== Guanine nucleotide-binding protein G11 alpha-subunit (GNA11) in Gallus gallus [Q71RI7] ==

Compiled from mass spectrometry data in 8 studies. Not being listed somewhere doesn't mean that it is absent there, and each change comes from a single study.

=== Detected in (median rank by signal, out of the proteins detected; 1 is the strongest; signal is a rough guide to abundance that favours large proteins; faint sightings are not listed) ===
  brain | #280 of 6300 (1 study)
  chondrogenic micromass culture | #770 of 5900 (1 study)
  embryonic fibroblasts | #700 of 2300 (1 study)
  liver | #1800 of 5300 (1 study)
  bursa of Fabricius (Gallus gallus with Reticuloendotheliosis virus) | #3000 of 5600 (1 study)
  midbrain | #3900 of 5800 (1 study)

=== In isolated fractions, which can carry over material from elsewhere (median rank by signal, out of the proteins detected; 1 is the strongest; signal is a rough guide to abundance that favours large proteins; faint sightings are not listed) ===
  pectoralis major muscle, sarcoplasmic reticulum | #470 of 1700 (1 study)

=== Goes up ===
  chondrogenic micromass cultures from chicken embryonic limb bud chondroprogenitor cells | day 15 vs day 1 of chondrogenic culture | 1.9x (n=3)
  chondrogenic micromass cultures from chicken embryonic limb bud chondroprogenitor cells | day 6 vs day 1 of chondrogenic culture | 1.7x (n=3)

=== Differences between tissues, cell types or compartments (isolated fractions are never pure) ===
  Gallus gallus embryo cells | migrasomes (collagen) vs cell body | 3.1x higher (n=3)
  Gallus gallus embryo cells | migrasomes (trypsin) vs cell body | 2.4x higher (n=2)